# Coatomer subunit delta (ARCN1), Sus scrofa [A0A287AL76]

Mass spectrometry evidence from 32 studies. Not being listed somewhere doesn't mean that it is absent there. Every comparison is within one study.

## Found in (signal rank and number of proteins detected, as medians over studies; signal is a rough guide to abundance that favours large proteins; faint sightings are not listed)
• pituitary gland; no. 200 of 6400 (1 study)
• stomach fundus; no. 180 of 2400 (1 study)
• IPEC-J2 cells (Sus scrofa with Salmonella enterica); no. 200 of 2100 (1 study)
• duodenum; no. 270 of 3500 (1 study)
• pancreas; no. 390 of 6500 (2 studies, 270 to 500)
• stomach pylorus; no. 280 of 3000 (1 study)
• IPEC-J2 cells; no. 260 of 2000 (1 study)
• pancreatic ductal organoids; no. 580 of 8300 (1 study)
• oocytes; no. 280 of 1700 (1 study)
• jejunum; no. 250 of 1300 (1 study)
• endometrium; no. 500 of 5100 (1 study)
• jejunum (Sus scrofa domesticus with Porcine epidemic diarrhea virus); no. 260 of 1300 (1 study)
• ileum; no. 430 of 3300 (1 study)
• distal colon; no. 440 of 3200 (1 study)
• artery; no. 380 of 2100 (1 study)
• left atrium; no. 650 of 5200 (1 study)
• cecum; no. 540 of 3500 (1 study)
• jejunum; no. 530 of 3500 (1 study)
• granulosa cells; no. 570 of 3700 (2 studies, 480 to 670)
• airway leukocytes; no. 480 of 2400 (1 study)
• right atrium; no. 720 of 5200 (1 study)
• anterior pituitary cells; no. 820 of 6400 (1 study)
• lung; no. 560 of 2800 (2 studies, 200 to 910)
• peripheral blood mononuclear cells; no. 580 of 2800 (1 study)
• lung; no. 710 of 4200 (2 studies, 580 to 850)
• lung lower lobe; no. 640 of 3200 (1 study)
• lung upper lobe; no. 650 of 2900 (1 study)
• breast; no. 560 of 2200 (1 study)
• right ventricle; no. 860 of 5000 (1 study)
• liver; no. 750 of 3700 (2 studies, 590 to 920)
• left ventricle; no. 880 of 5000 (1 study)
• small intestine submucosa; no. 470 of 1300 (1 study)
• proximal colon; no. 780 of 3500 (1 study)
• kidney; no. 770 of 3300 (1 study)
• longissimus dorsi muscle; no. 1000 of 5100 (1 study)
• articular cartilage; no. 340 of 520 (1 study)
• cerebral cortex; no. 1100 of 4600 (1 study)
• caudate nucleus; no. 1200 of 5100 (1 study)
• vocal fold; no. 810 of 1600 (1 study)
• heart left ventricle; no. 1400 of 3500 (1 study)
• skeletal muscle; no. 1500 of 3000 (1 study)
• heart; no. 1500 of 2400 (1 study)

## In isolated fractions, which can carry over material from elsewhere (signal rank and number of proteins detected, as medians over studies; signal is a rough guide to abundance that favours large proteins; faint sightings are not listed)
• artery, decellularized extracellular matrix; no. 370 of 2400 (1 study)
• liver, microsomes; no. 440 of 1800 (1 study)
• gastric parietal cells, tubulovesicles; no. 660 of 2400 (1 study)

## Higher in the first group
• skeletal muscle (tibialis cranialis) of 3.5-month-old pigs; Duchenne muscular dystrophy model (DMD exon 52 deletion) vs wild type: 1.6-fold (n=3)